# PEA15, Astrocytic phosphoprotein PEA-15, Homo sapiens [Q15121] (entries 1 to 258 of 1034)

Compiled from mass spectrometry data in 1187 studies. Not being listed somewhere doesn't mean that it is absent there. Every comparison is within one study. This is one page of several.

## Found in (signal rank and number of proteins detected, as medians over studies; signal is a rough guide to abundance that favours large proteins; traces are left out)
• circulating osteoprogenitor cells  rank 120 of 2900 (1 study)
• middle temporal gyrus  rank 140 of 3200 (1 study)
• bone marrow mesenchymal progenitor cells  rank 150 of 3500 (1 study)
• high-grade glioma  rank 150 of 3500 (2 studies, 130 to 170)
• monocyte-derived mature dendritic cells  rank 180 of 3900 (1 study)
• monocyte-derived mature dendritic cells (Homo sapiens with Human alphaherpesvirus 2)  rank 180 of 3900 (1 study)
• LGG275 astrocytoma cells  rank 230 of 5300 (1 study)
• mature monocyte-derived dendritic cells (Homo sapiens with human herpesvirus 1)  rank 200 of 3800 (1 study)
• monocyte-derived mature dendritic cells (Homo sapiens with Human alphaherpesvirus 1)  rank 200 of 3900 (1 study)
• teratoma  rank 190 of 3400 (1 study)
• glioblastoma tumor  rank 190 of 3100 (1 study)
• telencephalic organoids  rank 270 of 5900 (1 study)
• dental pulp stem cells  rank 230 of 4400 (1 study)
• mature monocyte-derived dendritic cells (Homo sapiens with human herpesvirus 2)  rank 220 of 3800 (1 study)
• double-positive cells  rank 270 of 5800 (1 study)
• synovial fibroblasts  rank 170 of 2200 (3 studies, 120 to 570)
• lung microvascular endothelial cells  rank 250 of 4600 (1 study)
• neural retina  rank 110 of 810 (1 study)
• sensorimotor cortex  rank 210 of 3200 (1 study)
• amygdala  rank 160 of 1700 (1 study)
• pluripotent stem cell-derived neurons  rank 260 of 4100 (1 study)
• myoblasts (Homo sapiens with Zika virus)  rank 240 of 3300 (1 study)
• MFM223 and MDA-MB-231 cells  rank 350 of 6900 (1 study)
• neurons  rank 320 of 5800 (1 study)
• dorsolateral prefrontal cortex  rank 230 of 2800 (1 study)
• mature monocyte-derived dendritic cells  rank 280 of 3800 (1 study)
• dentate gyrus  rank 310 of 4900 (1 study)
• olfactory bulb  rank 250 of 3000 (2 studies, 180 to 320)
• cerebellar cortex  rank 160 of 1100 (2 studies, 94 to 220)
• substantia nigra  rank 270 of 3200 (4 studies, 210 to 1000)
• SNU-423 cells  rank 380 of 6600 (1 study)
• iPSC-derived retinal pigment epithelium  rank 410 of 7600 (1 study)
• LN-229 cells  rank 150 of 1100 (1 study)
• MDA-MB-436 cells  rank 190 of 1600 (1 study)
• RCC4 cells  rank 380 of 6300 (1 study)
• HFF-1 cells (Homo sapiens with Monkeypox virus)  rank 260 of 3000 (1 study)
• cortical organoids  rank 340 of 4800 (5 studies, 260 to 1200)
• dermal fibroblasts  rank 370 of 5700 (9 studies, middle half 210 to 1400)
• medial ganglionic eminence  rank 140 of 760 (1 study)
• gingival fibroblasts (Homo sapiens with Human alphaherpesvirus 1)  rank 380 of 5200 (1 study)
• temporal lobe  rank 320 of 3800 (1 study)
• olfactory neuroepithelial cells  rank 290 of 2900 (1 study)
• Hs68 cells  rank 180 of 1200 (1 study)
• medulla oblongata  rank 290 of 2900 (1 study)
• BJ fibroblasts  rank 280 of 2500 (1 study)
• BEAS-2B cells  rank 410 of 5100 (2 studies, 320 to 510)
• temporal cortex  rank 400 of 4800 (2 studies, 320 to 490)
• brainstem  rank 370 of 4000 (1 study)
• cerebral cortex  rank 400 of 4600 (6 studies, 240 to 2600)
• testicular peritubular cells  rank 300 of 2600 (2 studies, 190 to 410)
• infrarenal aorta  rank 290 of 2300 (1 study)
• glioblastoma  rank 360 of 3600 (7 studies, 190 to 2700)
• cardiac endothelial cells  rank 550 of 8400 (1 study)
• adipose-derived stem cells  rank 340 of 3100 (1 study)
• aortic valve  rank 380 of 3800 (1 study)
• brain  rank 420 of 4500 (4 studies, 200 to 1200)
• coronary artery smooth muscle cells  rank 380 of 3600 (2 studies, 350 to 410)
• prefrontal cortex  rank 260 of 1600 (3 studies, 190 to 650)
• myoblasts  rank 340 of 2700 (2 studies, 220 to 460)
• KURAMOCHI cells  rank 470 of 5100 (1 study)
• motor cortex  rank 360 of 3000 (1 study)
• lateral ganglionic eminence  rank 180 of 770 (1 study)
• dermal interstitial fluid  rank 240 of 1300 (1 study)
• PANC-1 and stellate cell co-culture  rank 310 of 2200 (1 study)
• IMR-90 cells  rank 580 of 7500 (1 study)
• premotor cortex  rank 410 of 3700 (1 study)
• KGN cells  rank 430 of 4100 (3 studies, 360 to 920)
• dorsal subventricular zone  rank 190 of 770 (1 study)
• lung endothelial cells  rank 640 of 8500 (1 study)
• HFF-1 cells  rank 480 of 4700 (4 studies, 290 to 690)
• hippocampus  rank 450 of 4100 (4 studies, 140 to 820)
• ReN-derived astrocytes  rank 340 of 2300 (1 study)
• white matter  rank 320 of 2000 (6 studies, 170 to 560)
• liver endothelial cells  rank 670 of 8400 (1 study)
• WPMY-1 cells  rank 400 of 3100 (1 study)
• SGBS preadipocytes  rank 380 of 2600 (1 study)
• intrahepatic cholangiocarcinoma cell lines  rank 380 of 2700 (1 study)
• kidney endothelial cells  rank 700 of 8500 (1 study)
• cardiac fibroblasts  rank 470 of 3900 (1 study)
• brown adipocytes  rank 420 of 3100 (1 study)
• blood outgrowth endothelial cells  rank 690 of 8300 (1 study)
• subplate  rank 220 of 830 (1 study)
• femoral artery  rank 460 of 3600 (1 study)
• trigeminal ganglion  rank 370 of 2300 (1 study)
• organotypic epidermis  rank 640 of 6700 (1 study)
• urinary bladder  rank 530 of 4600 (1 study)
• MRC-5 cells  rank 460 of 3500 (3 studies, 420 to 720)
• SK-BR-3 cells  rank 590 of 5600 (3 studies, 360 to 2200)
• tumor interstitial fluid  rank 380 of 2200 (1 study)
• H1975 cells  rank 440 of 3000 (1 study)
• colon submucosa/wall  rank 440 of 3000 (1 study)
• retina  rank 520 of 4100 (2 studies, 140 to 900)
• frontal cortex  rank 490 of 3500 (6 studies, 150 to 900)
• perirhinal cortex  rank 580 of 4900 (1 study)
• LN-18 cells  rank 400 of 2300 (1 study)
• differentiated neural progenitor cells  rank 650 of 5900 (1 study)
• brain endothelial cells  rank 810 of 8500 (1 study)
• striatum  rank 250 of 840 (1 study)
• umbilical vein endothelial cells  rank 570 of 4100 (6 studies, 270 to 1200)
• ventricular zone  rank 450 of 2600 (1 study)
• SK-N-SH cells (Homo sapiens with Severe acute respiratory syndrome coronavirus 2)  rank 610 of 4600 (1 study)
• pancreatic stellate cells  rank 460 of 2600 (2 studies, 180 to 750)
• ERα-CALUX cells  rank 620 of 4700 (1 study)
• iPSC-derived astrocytes (Homo sapiens with JC polyomavirus)  rank 790 of 7600 (1 study)
• mesenchymal stem cells  rank 720 of 6300 (3 studies, 340 to 740)
• aortic endothelial cells  rank 710 of 6100 (2 studies, 630 to 800)
• anterior lens capsule  rank 680 of 5500 (1 study)
• HCC1937 cells  rank 580 of 4100 (1 study)
• parietal cortex  rank 560 of 3700 (1 study)
• bronchial epithelial cells  rank 680 of 5500 (1 study)
• endometrial stromal cells  rank 330 of 1300 (1 study)
• MRC-5 cells (Homo sapiens with Simian adenovirus Y25 with Severe acute respiratory syndrome coronavirus 2)  rank 720 of 5900 (1 study)
• bronchial epithelial cells (Homo sapiens with Severe acute respiratory syndrome coronavirus 2)  rank 690 of 5400 (1 study)
• hTERT RPE-1 cells  rank 800 of 7100 (3 studies, 520 to 1200)
• endothelial colony forming cells  rank 860 of 8300 (1 study)
• MDA-MB-415 cells  rank 600 of 4000 (1 study)
• HUVEC  rank 740 of 6000 (7 studies, 330 to 3900)
• cerebellum  rank 580 of 3700 (5 studies, 160 to 820)
• skin fibroblasts  rank 640 of 4400 (7 studies, 200 to 1800)
• hippocampal graft (Homo sapiens with Mus musculus)  rank 840 of 7600 (1 study)
• triple-negative breast cancer cells  rank 460 of 2300 (1 study)
• MNT-1 cells  rank 730 of 5800 (2 studies, 460 to 1000)
• spinal cord  rank 280 of 820 (1 study)
• diffuse intrinsic pontine glioma cells  rank 500 of 2600 (1 study)
• QH cells  rank 580 of 3500 (1 study)
• meningioma  rank 450 of 2100 (1 study)
• AC16 cells  rank 790 of 6500 (2 studies, 780 to 800)
• tumor-associated macrophages  rank 670 of 4700 (2 studies, 590 to 760)
• bronchial epithelial cells (Homo sapiens with Severe acute respiratory syndrome-related coronavirus)  rank 730 of 5400 (1 study)
• iPSC-derived midbrain dopaminergic neurons  rank 820 of 6800 (2 studies, 300 to 1300)
• lymph node perfusate  rank 380 of 1500 (1 study)
• iPSC-derived myoblasts  rank 760 of 5700 (1 study)
• epiretinal membrane  rank 340 of 1200 (1 study)
• monocyte-derived dendritic cells  rank 470 of 2100 (1 study)
• HFF-1 cells (Homo sapiens with Human betaherpesvirus 5)  rank 730 of 5100 (1 study)
• A1847 cells  rank 680 of 4400 (1 study)
• bone marrow mesenchymal stromal cells  rank 720 of 4800 (2 studies, 620 to 820)
• endometrium  rank 650 of 4000 (1 study)
• amnion  rank 480 of 2100 (1 study)
• Tig120 fibroblasts  rank 610 of 3500 (1 study)
• brain parenchyma  rank 250 of 570 (1 study)
• cholangiocytes  rank 900 of 7500 (1 study)
• adrenal medulla  rank 520 of 2400 (1 study)
• vestibular schwannoma  rank 240 of 530 (1 study)
• foreskin fibroblasts  rank 580 of 3000 (3 studies, 380 to 1300)
• hCMEC/D3 cells  rank 790 of 5500 (2 studies, 760 to 820)
• BJ-5ta cells  rank 860 of 6400 (1 study)
• tear fluid  rank 590 of 3000 (5 studies, 520 to 1300)
• SK-MEL-147 cells  rank 960 of 8000 (1 study)
• AC16 cells (Homo sapiens with Severe acute respiratory syndrome coronavirus 2)  rank 720 of 4400 (1 study)
• occipital cortex  rank 670 of 3800 (1 study)
• buccal epithelial cells  rank 230 of 440 (1 study)
• BLM cells  rank 970 of 7700 (1 study)
• microglia  rank 940 of 7200 (1 study)
• cerebellar white matter  rank 330 of 890 (1 study)
• monocyte-derived macrophages  rank 690 of 3900 (10 studies, middle half 580 to 1300)
• semen  rank 470 of 1800 (1 study)
• skin organoid epidermis  rank 950 of 7100 (1 study)
• neuroepithelial stem cells  rank 660 of 3200 (1 study)
• cerebral organoids  rank 850 of 5400 (9 studies, middle half 510 to 1300)
• melanoma  rank 1000 of 7300 (3 studies, 750 to 2100)
• sonicate fluid  rank 380 of 1000 (1 study)
• BxPC-3 cells  rank 690 of 3400 (2 studies)
• mitral valve  rank 650 of 3000 (1 study)
• brain microvascular endothelial cells  rank 840 of 4900 (5 studies, 640 to 940)
• inner limiting membrane  rank 310 of 670 (1 study)
• ACH-3P cells  rank 620 of 2600 (1 study)
• CA1 region of hippocampus  rank 880 of 5300 (1 study)
• SK-N-SH cells (Homo sapiens with West Nile virus)  rank 690 of 3200 (1 study)
• glioblastoma stem cells  rank 710 of 3400 (1 study)
• neural progenitor cells  rank 930 of 5700 (5 studies, 380 to 1100)
• lymphoma cell lines  rank 1200 of 9100 (1 study)
• melanoma tumor  rank 640 of 2700 (1 study)
• pancreatic tumor  rank 1100 of 7600 (3 studies, 960 to 1300)
• cortical neurons  rank 580 of 2200 (1 study)
• HK-2 cells (Homo sapiens with Severe acute respiratory syndrome coronavirus 2)  rank 820 of 4300 (1 study)
• bone marrow mesenchymal stem cells  rank 660 of 2900 (2 studies, 270 to 1100)
• U2OS cells  rank 1000 of 6500 (14 studies, middle half 710 to 1800)
• pancreatic cancer cell lines  rank 740 of 3500 (1 study)
• GAMG cells  rank 1100 of 7000 (2 studies, 690 to 1400)
• Panc 10.05 cells  rank 940 of 5500 (1 study)
• aortic smooth muscle cells  rank 930 of 5300 (1 study)
• macrophages  rank 800 of 3900 (1 study)
• ECRF24 cells  rank 740 of 3300 (1 study)
• ovarian tumor  rank 1100 of 7300 (3 studies, 670 to 1700)
• epidermis of skin equivalent  rank 780 of 3700 (1 study)
• H1299 cells  rank 1100 of 7300 (3 studies, 840 to 2900)
• SK-MEL-2 cells  rank 1100 of 6600 (1 study)
• iPSC-derived dopaminergic neurons  rank 1200 of 8800 (1 study)
• NT2 cells  rank 1000 of 6100 (2 studies)
• luminal progenitor cells  rank 1000 of 5800 (1 study)
• iPSC-derived neural stem cells  rank 510 of 1500 (1 study)
• visceral adipose tissue  rank 630 of 2300 (3 studies, 400 to 640)
• HFFF-TERT fibroblasts (Homo sapiens with human cytomegalovirus)  rank 1000 of 5800 (1 study)
• RPE1 cells  rank 900 of 4600 (3 studies, 380 to 2200)
• iris  rank 700 of 2800 (1 study)
• 786-O cells  rank 620 of 2200 (1 study)
• low-grade serous ovarian carcinoma cell lines  rank 990 of 5500 (1 study)
• astrocytes  rank 850 of 4000 (3 studies, 590 to 1800)
• Huh7 cells (Homo sapiens with Severe acute respiratory syndrome coronavirus 2)  rank 880 of 4200 (1 study)
• differentiated neurons  rank 770 of 3200 (1 study)
• HUVEC-CS cells  rank 1000 of 5900 (1 study)
• HMy2.C1R cells  rank 1200 of 7700 (1 study)
• JHOC-5 cells  rank 1100 of 6900 (2 studies, 470 to 1800)
• intestinal epithelial cell monolayers  rank 1000 of 5500 (1 study)
• THP-1 cells (Homo sapiens with Mycobacterium marinum)  rank 760 of 3100 (1 study)
• OVCAR-3 cells  rank 1200 of 7300 (3 studies, 360 to 3700)
• right ventricle myocardium  rank 710 of 2600 (1 study)
• medulloblastoma  rank 1200 of 7700 (2 studies, 1200 to 1300)
• pheochromocytoma cells  rank 840 of 3600 (1 study)
• kidney tubular epithelial cells  rank 1300 of 9200 (1 study)
• peripheral nerve  rank 300 of 450 (1 study)
• NCI-H1975 cells  rank 1300 of 7900 (1 study)
• EA.hy926 cells  rank 1300 of 7900 (2 studies, 1200 to 1300)
• ovary  rank 850 of 3600 (2 studies, 550 to 1200)
• SK-N-SH cells (Homo sapiens with Japanese encephalitis virus)  rank 810 of 3200 (1 study)
• umbilical artery  rank 320 of 500 (1 study)
• DLD-1 cells  rank 1400 of 8900 (3 studies, 600 to 1800)
• iPSC-derived neural stem cells (Homo sapiens with Dengue virus)  rank 560 of 1500 (1 study)
• H1688 cells  rank 670 of 2200 (1 study)
• medulloblastoma tumor  rank 1300 of 8300 (1 study)
• interventricular septum  rank 1100 of 5400 (1 study)
• HCA2 fibroblasts  rank 650 of 2000 (1 study)
• fibroblasts  rank 1100 of 5700 (6 studies, 720 to 2300)
• NBL-S cells  rank 920 of 3900 (1 study)
• DKFZ-BT66 cells  rank 1100 of 5700 (1 study)
• entorhinal cortex  rank 1000 of 4800 (1 study)
• glioma stem cells  rank 1200 of 7000 (3 studies, 330 to 1900)
• lymph node  rank 680 of 2000 (1 study)
• subcutaneous adipose tissue  rank 710 of 2200 (3 studies, 400 to 1200)
• NLF cells  rank 910 of 3600 (1 study)
• colorectal cancer organoids  rank 1200 of 6200 (3 studies, 1100 to 3100)
• lens  rank 480 of 980 (1 study)
• head and neck squamous cell carcinoma tumor  rank 1500 of 9200 (1 study)
• HGEK-16 gingival keratinocytes (Homo sapiens with Aggregatibacter actinomycetemcomitans)  rank 880 of 3300 (1 study)
• podocytes  rank 760 of 2400 (1 study)
• iPSC-derived macrophages  rank 1000 of 4500 (4 studies, 920 to 2000)
• Purkinje cells  rank 910 of 3400 (1 study)
• ACHN cells  rank 910 of 3400 (1 study)
• HEK293 Flp-In cells  rank 1400 of 8400 (1 study)
• SW1990 cells  rank 1300 of 7000 (1 study)
• medulla-derived Silk-Ovarioids  rank 380 of 580 (1 study)
• ocular surface  rank 630 of 1600 (1 study)
• glomerulus  rank 670 of 1800 (5 studies, 300 to 920)
• carotid artery  rank 730 of 2200 (1 study)
• cortex-derived Silk-Ovarioids  rank 380 of 580 (1 study)
• glomeruli  rank 980 of 3800 (2 studies, 510 to 1500)
• dental pulp  rank 470 of 870 (1 study)
• coronary artery endothelial cells  rank 1000 of 3900 (4 studies, 180 to 1400)
• SKOV3-IP1 cells  rank 1300 of 6300 (1 study)
• SK-N-SH cells  rank 920 of 3300 (1 study)
• cardiac microtissue  rank 930 of 3300 (1 study)
• tear fluid and conjunctival cells  rank 540 of 1100 (1 study)
• A375R cells  rank 1200 of 5600 (1 study)
• mobilized peripheral blood CD34+ cells  rank 1500 of 8300 (1 study)
• iPSC-derived cardiomyocytes  rank 1300 of 6100 (6 studies, 240 to 3000)
• PNT1A cells  rank 1200 of 5300 (1 study)
• THP-1 macrophages  rank 1000 of 4000 (10 studies, middle half 590 to 1800)